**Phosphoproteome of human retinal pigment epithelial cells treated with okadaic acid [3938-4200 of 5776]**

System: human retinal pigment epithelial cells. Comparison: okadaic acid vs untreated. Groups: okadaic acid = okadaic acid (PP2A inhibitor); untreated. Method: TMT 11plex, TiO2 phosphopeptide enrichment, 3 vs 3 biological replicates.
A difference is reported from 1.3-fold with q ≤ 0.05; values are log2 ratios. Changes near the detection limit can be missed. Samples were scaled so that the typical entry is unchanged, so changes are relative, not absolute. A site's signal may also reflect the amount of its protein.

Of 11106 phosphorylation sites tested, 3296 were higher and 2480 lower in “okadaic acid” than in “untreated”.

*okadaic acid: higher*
* EEF1B2 S128 Elongation factor 1-beta [P24534]; +0.8, 3/3 agree
* TJP2 S163 Tight junction protein 2 [Q9UDY2]; +0.8, 3/3 agree
* THRAP3 T874 Thyroid hormone receptor-associated protein 3 [Q9Y2W1]; +0.8, 3/3 agree
* TRIOBP S1949 TRIO and F-actin-binding protein [Q9H2D6]; +0.8, 3/3 agree
* AHNAK S5397 Neuroblast differentiation-associated protein AHNAK [Q09666]; +0.8, 3/3 agree
* TUBA1B/TUBA4A S340 Tubulin alpha-1B chain [P68363]; +0.8, 3/3 agree
* PHLDB2 S468 Pleckstrin homology-like domain family B member 2 [Q86SQ0]; +0.8, 3/3 agree
* SF3B1 T296 Splicing factor 3B subunit 1 [O75533]; +0.8, 3/3 agree
* RPL17 S111 Large ribosomal subunit protein uL22 [P18621]; +0.8, 3/3 agree
* HNRNPC S138 Heterogeneous nuclear ribonucleoproteins C1/C2 [P07910]; +0.8, 3/3 agree
* LMO7 S1493 LIM domain only protein 7 [Q8WWI1]; +0.8, 3/3 agree
* MYLK T335 Myosin light chain kinase, smooth muscle [Q15746]; +0.8, 3/3 agree
* BAG3 S269 BAG family molecular chaperone regulator 3 [O95817]; +0.8, 3/3 agree
* RIF1 S2196 Telomere-associated protein RIF1 [Q5UIP0]; +0.8, 3/3 agree
* DDX20 S268 Probable ATP-dependent RNA helicase DDX20 [Q9UHI6]; +0.8, 3/3 agree
* LMO7 S1207 LIM domain only protein 7 [Q8WWI1]; +0.8, 3/3 agree
* WASHC2A/WASHC2C S1144 WASH complex subunit 2A [Q641Q2]; +0.8, 3/3 agree
* TOMM34 S93 Mitochondrial import receptor subunit TOM34 [Q15785]; +0.8, 3/3 agree
* UBAP2L S116 Ubiquitin-associated protein 2-like [Q14157]; +0.8, 3/3 agree
* SRRM1 T378 Serine/arginine repetitive matrix protein 1 [Q8IYB3]; +0.8, 3/3 agree
* RBM17 S266 Splicing factor 45 [Q96I25]; +0.8, 3/3 agree
* SPEN S1255 Msx2-interacting protein [Q96T58]; +0.8, 3/3 agree
* NAP1L4 S7 Nucleosome assembly protein 1-like 4 [Q99733]; +0.8, 3/3 agree
* CEP192 S92 Centrosomal protein of 192 kDa [Q8TEP8]; +0.8, 3/3 agree
* ACLY S481 ATP-citrate synthase [P53396]; +0.8, 3/3 agree
* CRIP2 S115 Cysteine-rich protein 2 [P52943]; +0.8, 3/3 agree
* SND1 S645 Staphylococcal nuclease domain-containing protein 1 [Q7KZF4]; +0.8, 3/3 agree
* SEPTIN9 S80 Septin-9 [Q9UHD8]; +0.8, 3/3 agree
* EIF4B T500 Eukaryotic translation initiation factor 4B [P23588]; +0.8, 3/3 agree
* AKAP13 S2498 A-kinase anchor protein 13 [Q12802]; +0.8, 3/3 agree
* TNKS1BP1 S1297 182 kDa tankyrase-1-binding protein [Q9C0C2]; +0.8, 3/3 agree
* MYO5A S1652 Unconventional myosin-Va [Q9Y4I1]; +0.8, 3/3 agree
* NUMA1 S1887 Nuclear mitotic apparatus protein 1 [Q14980]; +0.8, 3/3 agree
* WASHC2A/WASHC2C S352 WASH complex subunit 2A [Q641Q2]; +0.8, 3/3 agree
* IKBKG S252 NF-kappa-B essential modulator [Q9Y6K9]; +0.8, 3/3 agree
* RIF1 S2393 Telomere-associated protein RIF1 [Q5UIP0]; +0.8, 3/3 agree
* TTC4 S51 Tetratricopeptide repeat protein 4 [O95801]; +0.8, 3/3 agree
* CDCA3 S94 Cell division cycle-associated protein 3 [Q99618]; +0.8, 3/3 agree
* DDX5 S480 Probable ATP-dependent RNA helicase DDX5 [P17844]; +0.8, 3/3 agree
* HNRNPA2B1 S231 Heterogeneous nuclear ribonucleoproteins A2/B1 [P22626]; +0.8, 3/3 agree
* CDC26 S82 Anaphase-promoting complex subunit CDC26 [Q8NHZ8]; +0.8, 3/3 agree
* SCYL2 T679 SCY1-like protein 2 [Q6P3W7]; +0.8, 3/3 agree
* MAP7D1 S280 MAP7 domain-containing protein 1 [Q3KQU3]; +0.8, 3/3 agree
* UHRF1 S651 E3 ubiquitin-protein ligase UHRF1 [Q96T88]; +0.8, 3/3 agree
* CFL1 S41 Cofilin-1 [P23528]; +0.8, 3/3 agree
* RAI14 S293 Ankycorbin [Q9P0K7]; +0.8, 3/3 agree
* LASP1 T68 LIM and SH3 domain protein 1 [Q14847]; +0.8, 3/3 agree
* PAPOLG S684 Poly(A) polymerase gamma [Q9BWT3]; +0.8, 3/3 agree
* ESYT2 S761 Extended synaptotagmin-2 [A0FGR8]; +0.8, 3/3 agree
* AARS1 S249 Alanine--tRNA ligase, cytoplasmic [P49588]; +0.8, 3/3 agree
* MKI67 T1764 Proliferation marker protein Ki-67 [P46013]; +0.8, 3/3 agree
* PLEKHA3 S289 Pleckstrin homology domain-containing family A member 3 [Q9HB20]; +0.8, 3/3 agree
* UPF1 S1110 Regulator of nonsense transcripts 1 [Q92900]; +0.8, 3/3 agree
* NFIC S337 Nuclear factor 1 C-type [P08651]; +0.8, 3/3 agree
* PALM2AKAP2 S636 PALM2-AKAP2 fusion protein [Q9Y2D5]; +0.8, 3/3 agree
* MAP2K2/MAP2K1 S226 Dual specificity mitogen-activated protein kinase kinase 2 [P36507]; +0.8, 3/3 agree
* CTNND1 S252 Catenin delta-1 [O60716]; +0.8, 3/3 agree
* SYNJ1 S830 Synaptojanin-1 [O43426]; +0.8, 3/3 agree
* TRIOBP S1796 TRIO and F-actin-binding protein [Q9H2D6]; +0.8, 3/3 agree
* ARHGEF2 S174 and/or S177 Rho guanine nucleotide exchange factor 2 [Q92974]; +0.8, 3/3 agree
* EIF4G1 S1144 Eukaryotic translation initiation factor 4 gamma 1 [Q04637]; +0.8, 3/3 agree
* WDFY3 S2278 WD repeat and FYVE domain-containing protein 3 [Q8IZQ1]; +0.8, 3/3 agree
* NUP107 T64 Nuclear pore complex protein Nup107 [P57740]; +0.8, 3/3 agree
* TGS1 S85 and/or S89 Trimethylguanosine synthase [Q96RS0]; +0.8, 3/3 agree
* YTHDC1 S122 YTH domain-containing protein 1 [Q96MU7]; +0.8, 3/3 agree
* SRBD1 S964 S1 RNA-binding domain-containing protein 1 [Q8N5C6]; +0.8, 3/3 agree
* RACGAP1 S203 Rac GTPase-activating protein 1 [Q9H0H5]; +0.8, 3/3 agree
* NEXN S226 Nexilin [Q0ZGT2]; +0.8, 3/3 agree
* RBM17 S169 Splicing factor 45 [Q96I25]; +0.8, 3/3 agree
* NDE1 S307 Nuclear distribution protein nudE homolog 1 [Q9NXR1]; +0.8, 3/3 agree
* BOD1L1 S538 Biorientation of chromosomes in cell division protein 1-like 1 [Q8NFC6]; +0.8, 3/3 agree
* LUZP1 S745 Leucine zipper protein 1 [Q86V48]; +0.8, 3/3 agree
* TBC1D4 S330 TBC1 domain family member 4 [O60343]; +0.8, 3/3 agree
* SYNJ2 T1212 Synaptojanin-2 [O15056]; +0.8, 3/3 agree
* BCLAF1 T840 Bcl-2-associated transcription factor 1 [Q9NYF8]; +0.8, 3/3 agree
* PCNP S87 PEST proteolytic signal-containing nuclear protein [Q8WW12]; +0.8, 3/3 agree
* MAP1B T527 Microtubule-associated protein 1B [P46821]; +0.8, 3/3 agree
* SIPA1L3 T1542 Signal-induced proliferation-associated 1-like protein 3 [O60292]; +0.8, 3/3 agree
* AKAP1 S142 A-kinase anchor protein 1, mitochondrial [Q92667]; +0.8, 3/3 agree
* EIF4H S21 Eukaryotic translation initiation factor 4H [Q15056]; +0.8, 3/3 agree
* SLC4A2 S243 Anion exchange protein 2 [P04920]; +0.8, 3/3 agree
* MAVS S222 Mitochondrial antiviral-signaling protein [Q7Z434]; +0.8, 3/3 agree
* CEP97 S545 Centrosomal protein of 97 kDa [Q8IW35]; +0.8, 3/3 agree
* AHNAK2 S5707 Protein AHNAK2 [Q8IVF2]; +0.8, 3/3 agree
* CEP192 S804 Centrosomal protein of 192 kDa [Q8TEP8]; +0.8, 3/3 agree
* SH3RF1 S724 E3 ubiquitin-protein ligase SH3RF1 [Q7Z6J0]; +0.8, 3/3 agree
* ERC1 S17 ELKS/Rab6-interacting/CAST family member 1 [Q8IUD2]; +0.8, 3/3 agree
* NDC1 S516 Nucleoporin NDC1 [Q9BTX1]; +0.8, 3/3 agree
* VRK1 S13 Serine/threonine-protein kinase VRK1 [Q99986]; +0.8, 3/3 agree
* BCLAF1 S196 Bcl-2-associated transcription factor 1 [Q9NYF8]; +0.8, 3/3 agree
* PLEKHA1 S332 Pleckstrin homology domain-containing family A member 1 [Q9HB21]; +0.8, 3/3 agree
* PTPN1 S378 Tyrosine-protein phosphatase non-receptor type 1 [P18031]; +0.8, 3/3 agree
* DYNC1LI1 S405 Cytoplasmic dynein 1 light intermediate chain 1 [Q9Y6G9]; +0.8, 3/3 agree
* CDCA8 S154 Borealin [Q53HL2]; +0.8, 3/3 agree
* PLEKHG3 S759 Pleckstrin homology domain-containing family G member 3 [A1L390]; +0.8, 3/3 agree
* GOLGA2 S126 Golgin subfamily A member 2 [Q08379]; +0.8, 3/3 agree
* EPB41L3 S420 Band 4.1-like protein 3 [Q9Y2J2]; +0.8, 3/3 agree
* MAP7D1 S460 MAP7 domain-containing protein 1 [Q3KQU3]; +0.8, 3/3 agree
* TACC1 S248 Transforming acidic coiled-coil-containing protein 1 [O75410]; +0.8, 3/3 agree
* KPNA3 S6 Importin subunit alpha-4 [O00505]; +0.8, 3/3 agree
* MARCHF7 S164 E3 ubiquitin-protein ligase MARCHF7 [Q9H992]; +0.8, 3/3 agree
* GRB10 T422 Growth factor receptor-bound protein 10 [Q13322]; +0.8, 3/3 agree
* PARP4 S1335 Protein mono-ADP-ribosyltransferase PARP4 [Q9UKK3]; +0.8, 3/3 agree
* INPP5F S123 Phosphatidylinositide phosphatase SAC2 [Q9Y2H2]; +0.8, 3/3 agree
* CLSPN S1316 Claspin [Q9HAW4]; +0.8, 3/3 agree
* SF3B1 T434 Splicing factor 3B subunit 1 [O75533]; +0.8, 3/3 agree
* RBM33 S973 RNA-binding protein 33 [Q96EV2]; +0.8, 3/3 agree
* RANBP2 T1513 E3 SUMO-protein ligase RanBP2 [P49792]; +0.8, 3/3 agree
* CDC42EP1 T367 Cdc42 effector protein 1 [Q00587]; +0.8, 3/3 agree
* TNKS1BP1 T1282 182 kDa tankyrase-1-binding protein [Q9C0C2]; +0.8, 3/3 agree
* ABL2 T815 Tyrosine-protein kinase ABL2 [P42684]; +0.8, 3/3 agree
* SRXN1 T133 Sulfiredoxin-1 [Q9BYN0]; +0.8, 3/3 agree
* SMTN S323 Smoothelin [P53814]; +0.8, 3/3 agree
* EIF3B S119 Eukaryotic translation initiation factor 3 subunit B [P55884]; +0.8, 3/3 agree
* DHX16 S116 Pre-mRNA-splicing factor ATP-dependent RNA helicase DHX16 [O60231]; +0.8, 3/3 agree
* DBNL T270 Drebrin-like protein [Q9UJU6]; +0.8, 3/3 agree
* PTMA T8 Prothymosin alpha [P06454]; +0.8, 3/3 agree
* REPIN1 S24 DNA-binding protein REPIN1 [Q9BWE0]; +0.8, 3/3 agree
* SF3B1 T211 Splicing factor 3B subunit 1 [O75533]; +0.8, 3/3 agree
* AKAP12 S648 and/or S651 A-kinase anchor protein 12 [Q02952]; +0.8, 3/3 agree
* VAPA S153 Vesicle-associated membrane protein-associated protein A [Q9P0L0]; +0.8, 3/3 agree
* TUBA1B/TUBA1A/TUBA3D/… Y161 Tubulin alpha-1B chain [P68363]; +0.8, 3/3 agree
* S100A13 S32 Protein S100-A13 [Q99584]; +0.8, 3/3 agree
* CCDC9 T381 Coiled-coil domain-containing protein 9 [Q9Y3X0]; +0.8, 3/3 agree
* ZC3H3 S810 Zinc finger CCCH domain-containing protein 3 [Q8IXZ2]; +0.8, 3/3 agree
* CDC42EP3 S144 Cdc42 effector protein 3 [Q9UKI2]; +0.8, 3/3 agree
* MAP2K4 S80 Dual specificity mitogen-activated protein kinase kinase 4 [P45985]; +0.8, 3/3 agree
* VASP S239 Vasodilator-stimulated phosphoprotein [P50552]; +0.8, 3/3 agree
* EHD2 S484 EH domain-containing protein 2 [Q9NZN4]; +0.8, 3/3 agree
* AKAP12 T285 A-kinase anchor protein 12 [Q02952]; +0.8, 3/3 agree
* TBC1D9B S407 TBC1 domain family member 9B [Q66K14]; +0.8, 3/3 agree

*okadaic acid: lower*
* SMC3 S1074 Structural maintenance of chromosomes protein 3 [Q9UQE7]; -0.4, 3/3 agree
* IRF2BPL S547 Probable E3 ubiquitin-protein ligase IRF2BPL [Q9H1B7]; -0.4, 3/3 agree
* SETD2 S321 and/or S323 Histone-lysine N-methyltransferase SETD2 [Q9BYW2]; -0.4, 3/3 agree
* PLEC S4642 Plectin [Q15149]; -0.4, 3/3 agree
* CHLSN S175 Protein cholesin [Q9BRJ6]; -0.4, 3/3 agree
* ZNF318 S69 and/or S71 Zinc finger protein 318 [Q5VUA4]; -0.4, 3/3 agree
* SEC23IP S926 SEC23-interacting protein [Q9Y6Y8]; -0.4, 3/3 agree
* MTCL1 S1812 and/or S1814 Microtubule cross-linking factor 1 [Q9Y4B5]; -0.4, 3/3 agree
* CTR9 S1081 RNA polymerase-associated protein CTR9 homolog [Q6PD62]; -0.4, 3/3 agree
* LARP7 S261 La-related protein 7 [Q4G0J3]; -0.4, 3/3 agree
* MAP1A S2104 Microtubule-associated protein 1A [P78559]; -0.4, 3/3 agree
* U2AF2 S79 Splicing factor U2AF 65 kDa subunit [P26368]; -0.4, 3/3 agree
* ZNF217 S570 Zinc finger protein 217 [O75362]; -0.4, 3/3 agree
* ESF1 S153 ESF1 homolog [Q9H501]; -0.4, 3/3 agree
* MYOF S174 Myoferlin [Q9NZM1]; -0.4, 3/3 agree
* SLTM S289 SAFB-like transcription modulator [Q9NWH9]; -0.4, 3/3 agree
* TJP1 S125 Tight junction protein 1 [Q07157]; -0.4, 3/3 agree
* SEPTIN2 S218 Septin-2 [Q15019]; -0.4, 3/3 agree
* GOLPH3 S36 Golgi phosphoprotein 3 [Q9H4A6]; -0.4, 3/3 agree
* CANX S564 Calnexin [P27824]; -0.4, 3/3 agree
* TRA2A S98 Transformer-2 protein homolog alpha [Q13595]; -0.4, 3/3 agree
* GPN1 T340 GPN-loop GTPase 1 [Q9HCN4]; -0.4, 3/3 agree
* POLA2 S141 DNA polymerase alpha subunit B [Q14181]; -0.4, 3/3 agree
* EHBP1 S335 EH domain-binding protein 1 [Q8NDI1]; -0.4, 3/3 agree
* CHAMP1 S204 Chromosome alignment-maintaining phosphoprotein 1 [Q96JM3]; -0.4, 3/3 agree
* PHF2 S882 Lysine-specific demethylase PHF2 [O75151]; -0.4, 3/3 agree
* CLSPN S1156 Claspin [Q9HAW4]; -0.4, 3/3 agree
* MCM3 S681 DNA replication licensing factor MCM3 [P25205]; -0.4, 3/3 agree
* RRP1B S245 Ribosomal RNA processing protein 1 homolog B [Q14684]; -0.4, 3/3 agree
* CAPZA2 S9 F-actin-capping protein subunit alpha-2 [P47755]; -0.4, 3/3 agree
* SAFB S383 and/or S384 Scaffold attachment factor B1 [Q15424]; -0.4, 3/3 agree
* SRRM1 T220 Serine/arginine repetitive matrix protein 1 [Q8IYB3]; -0.4, 3/3 agree
* RAI1 S1192 Retinoic acid-induced protein 1 [Q7Z5J4]; -0.4, 3/3 agree
* CCDC86 S102 Coiled-coil domain-containing protein 86 [Q9H6F5]; -0.4, 3/3 agree
* JMJD1C S617 Probable JmjC domain-containing histone demethylation protein 2C [Q15652]; -0.4, 3/3 agree
* DIS3L2 S875 DIS3-like exonuclease 2 [Q8IYB7]; -0.4, 3/3 agree
* TJP2 S130 Tight junction protein 2 [Q9UDY2]; -0.4, 3/3 agree
* MLLT3 Y71 Protein AF-9 [P42568]; -0.4, 3/3 agree
* KMT2A S351 Histone-lysine N-methyltransferase 2A [Q03164]; -0.4, 3/3 agree
* INCENP S263 Inner centromere protein [Q9NQS7]; -0.4, 3/3 agree
* EIF4ENIF1 S78 Eukaryotic translation initiation factor 4E transporter [Q9NRA8]; -0.4, 3/3 agree
* PI4KB S428 Phosphatidylinositol 4-kinase beta [Q9UBF8]; -0.4, 3/3 agree
* PRRC2B S388 Protein PRRC2B [Q5JSZ5]; -0.4, 3/3 agree
* SRRM1 S636 Serine/arginine repetitive matrix protein 1 [Q8IYB3]; -0.4, 3/3 agree
* RNF8 S157 E3 ubiquitin-protein ligase RNF8 [O76064]; -0.4, 3/3 agree
* RBM12B S839 RNA-binding protein 12B [Q8IXT5]; -0.4, 3/3 agree
* NCOR2 S149 and/or S152 Nuclear receptor corepressor 2 [Q9Y618]; -0.4, 3/3 agree
* SLC35C2 S335 Solute carrier family 35 member C2 [Q9NQQ7]; -0.4, 3/3 agree
* FNBP4 S116 Formin-binding protein 4 [Q8N3X1]; -0.4, 3/3 agree
* SVIL S263 Supervillin [O95425]; -0.4, 3/3 agree
* TMEM245 S15 Transmembrane protein 245 [Q9H330]; -0.4, 3/3 agree
* KIF1C S1033 Kinesin-like protein KIF1C [O43896]; -0.4, 3/3 agree
* SETD2 S458 and/or S459 and/or S461 Histone-lysine N-methyltransferase SETD2 [Q9BYW2]; -0.4, 3/3 agree
* ZDHHC5 S380 Palmitoyltransferase ZDHHC5 [Q9C0B5]; -0.4, 3/3 agree
* TMPO S385 Lamina-associated polypeptide 2, isoforms beta/gamma [P42167]; -0.4, 3/3 agree
* THRAP3 S682 Thyroid hormone receptor-associated protein 3 [Q9Y2W1]; -0.4, 3/3 agree
* LMNA S463 Prelamin-A/C [P02545]; -0.4, 3/3 agree
* MYH10 S1956 Myosin-10 [P35580]; -0.4, 3/3 agree
* ADD3 S681 Gamma-adducin [Q9UEY8]; -0.4, 3/3 agree
* SRRM2 S1482 Serine/arginine repetitive matrix protein 2 [Q9UQ35]; -0.4, 3/3 agree
* PPIG S415 Peptidyl-prolyl cis-trans isomerase G [Q13427]; -0.4, 3/3 agree
* CDCA2 S98 Cell division cycle-associated protein 2 [Q69YH5]; -0.4, 3/3 agree
* NF1 S864 Neurofibromin [P21359]; -0.4, 3/3 agree
* PRPF38B S471 Pre-mRNA-splicing factor 38B [Q5VTL8]; -0.4, 3/3 agree
* POU2F1 S448 POU domain, class 2, transcription factor 1 [P14859]; -0.4, 3/3 agree
* CETP S56 Cholesteryl ester transfer protein [P11597]; -0.4, 3/3 agree
* LIG3 S210 DNA ligase 3 [P49916]; -0.4, 3/3 agree
* SRRM2 S1387 Serine/arginine repetitive matrix protein 2 [Q9UQ35]; -0.4, 3/3 agree
* CAMSAP1 S534 Calmodulin-regulated spectrin-associated protein 1 [Q5T5Y3]; -0.4, 3/3 agree
* SRRM2 S2071 Serine/arginine repetitive matrix protein 2 [Q9UQ35]; -0.4, 3/3 agree
* SNTB1 T214 Beta-1-syntrophin [Q13884]; -0.4, 3/3 agree
* GAPVD1 S966 GTPase-activating protein and VPS9 domain-containing protein 1 [Q14C86]; -0.4, 3/3 agree
* ZC3H13 S370 Zinc finger CCCH domain-containing protein 13 [Q5T200]; -0.4, 3/3 agree
* TNKS1BP1 S672 182 kDa tankyrase-1-binding protein [Q9C0C2]; -0.4, 3/3 agree
* NCBP3 S500 Nuclear cap-binding protein subunit 3 [Q53F19]; -0.4, 3/3 agree
* FOXC2 S281 Forkhead box protein C2 [Q99958]; -0.4, 3/3 agree
* CDCA5 S21 Sororin [Q96FF9]; -0.4, 3/3 agree
* NCOA5 S9 Nuclear receptor coactivator 5 [Q9HCD5]; -0.4, 3/3 agree
* RPS6 S240 Small ribosomal subunit protein eS6 [P62753]; -0.4, 3/3 agree
* SNTB2 S110 Beta-2-syntrophin [Q13425]; -0.4, 3/3 agree
* ZRSR2 S349 U2 small nuclear ribonucleoprotein auxiliary factor 35 kDa subunit-related protein 2 [Q15696]; -0.4, 3/3 agree
* SH2D5 S12 SH2 domain-containing protein 5 [Q6ZV89]; -0.4, 3/3 agree
* PCYT1A S329 Choline-phosphate cytidylyltransferase A [P49585]; -0.4, 3/3 agree
* MAP7D1 T118 MAP7 domain-containing protein 1 [Q3KQU3]; -0.4, 3/3 agree
* ABLIM3 S503 Actin-binding LIM protein 3 [O94929]; -0.4, 3/3 agree
* VAMP3 S11 Vesicle-associated membrane protein 3 [Q15836]; -0.4, 3/3 agree
* SPTAN1 S1031 Spectrin alpha chain, non-erythrocytic 1 [Q13813]; -0.4, 3/3 agree
* POGZ S425 Pogo transposable element with ZNF domain [Q7Z3K3]; -0.4, 3/3 agree
* MYO9B S1115 Unconventional myosin-IXb [Q13459]; -0.4, 3/3 agree
* POGZ S1338 Pogo transposable element with ZNF domain [Q7Z3K3]; -0.4, 3/3 agree
* SRRM2 S250 Serine/arginine repetitive matrix protein 2 [Q9UQ35]; -0.4, 3/3 agree
* FLYWCH2 S21 FLYWCH family member 2 [Q96CP2]; -0.4, 3/3 agree
* NOC2L T678 Nucleolar complex protein 2 homolog [Q9Y3T9]; -0.4, 3/3 agree
* DST S1382 Dystonin [Q03001]; -0.4, 3/3 agree
* RFTN1 S220 Raftlin [Q14699]; -0.4, 3/3 agree
* SRRM1 T572 and/or T574 Serine/arginine repetitive matrix protein 1 [Q8IYB3]; -0.4, 3/3 agree
* NCOA7 S208 Nuclear receptor coactivator 7 [Q8NI08]; -0.4, 3/3 agree
* CHAMP1 S445 Chromosome alignment-maintaining phosphoprotein 1 [Q96JM3]; -0.4, 3/3 agree
* ARHGAP10 S591 Rho GTPase-activating protein 10 [A1A4S6]; -0.4, 3/3 agree
* SRP72 S625 Signal recognition particle subunit SRP72 [O76094]; -0.4, 3/3 agree
* NET1 S21 Neuroepithelial cell-transforming gene 1 protein [Q7Z628]; -0.4, 3/3 agree
* RBMX/RBMXL1 S208 RNA-binding motif protein, X chromosome [P38159]; -0.4, 3/3 agree
* TRIP12 S312 E3 ubiquitin-protein ligase TRIP12 [Q14669]; -0.4, 3/3 agree
* PNISR S563 Arginine/serine-rich protein PNISR [Q8TF01]; -0.4, 3/3 agree
* SRRM2 S1890 Serine/arginine repetitive matrix protein 2 [Q9UQ35]; -0.4, 3/3 agree
* RBM14 T206 RNA-binding protein 14 [Q96PK6]; -0.4, 3/3 agree
* LMNA S392 Prelamin-A/C [P02545]; -0.4, 3/3 agree
* CD2BP2 S195 CD2 antigen cytoplasmic tail-binding protein 2 [O95400]; -0.4, 3/3 agree
* MAK16 S199 Protein MAK16 homolog [Q9BXY0]; -0.4, 3/3 agree
* NPM1 S70 Nucleophosmin [P06748]; -0.4, 3/3 agree
* WASHC2A/WASHC2C S498 WASH complex subunit 2A [Q641Q2]; -0.4, 3/3 agree
* REXO4 S111 RNA exonuclease 4 [Q9GZR2]; -0.4, 3/3 agree
* SRRM2 T1986 Serine/arginine repetitive matrix protein 2 [Q9UQ35]; -0.4, 3/3 agree
* WAC S62 WW domain-containing adapter protein with coiled-coil [Q9BTA9]; -0.4, 3/3 agree
* SSH3 S9 Protein phosphatase Slingshot homolog 3 [Q8TE77]; -0.4, 3/3 agree
* MDC1 S780 Mediator of DNA damage checkpoint protein 1 [Q14676]; -0.4, 3/3 agree
* HMGA1 S99 High mobility group protein HMG-I/HMG-Y [P17096]; -0.4, 3/3 agree
* SIRT1 S47 NAD-dependent protein deacetylase sirtuin-1 [Q96EB6]; -0.4, 3/3 agree
* PXDC1 S150 PX domain-containing protein 1 [Q5TGL8]; -0.4, 3/3 agree
* MAP1A S2106 Microtubule-associated protein 1A [P78559]; -0.4, 3/3 agree
* CIR1 S392 Corepressor interacting with RBPJ 1 [Q86X95]; -0.4, 3/3 agree
* RAD9A S387 Cell cycle checkpoint control protein RAD9A [Q99638]; -0.4, 3/3 agree
* SDAD1 S585 Protein SDA1 homolog [Q9NVU7]; -0.4, 3/3 agree
* CCDC9B S201 Coiled-coil domain-containing protein 9B [Q6ZUT6]; -0.4, 3/3 agree
* NCOA3 S857 Nuclear receptor coactivator 3 [Q9Y6Q9]; -0.4, 3/3 agree
* CHAMP1 S214 Chromosome alignment-maintaining phosphoprotein 1 [Q96JM3]; -0.4, 3/3 agree
* EIF2AK2 S83 Interferon-induced, double-stranded RNA-activated protein kinase [P19525]; -0.4, 3/3 agree
* MAP1B S1438 Microtubule-associated protein 1B [P46821]; -0.4, 3/3 agree
* TNS3 S690 Tensin-3 [Q68CZ2]; -0.4, 3/3 agree
* RGPD5/RGPD8/RGPD1/… T1482 and/or S1486 RANBP2-like and GRIP domain-containing protein 5/6 [Q99666]; -0.4, 3/3 agree
* PALM2AKAP2 T1011 PALM2-AKAP2 fusion protein [Q9Y2D5]; -0.4, 3/3 agree
* NSUN2 S456 RNA cytosine C(5)-methyltransferase NSUN2 [Q08J23]; -0.4, 3/3 agree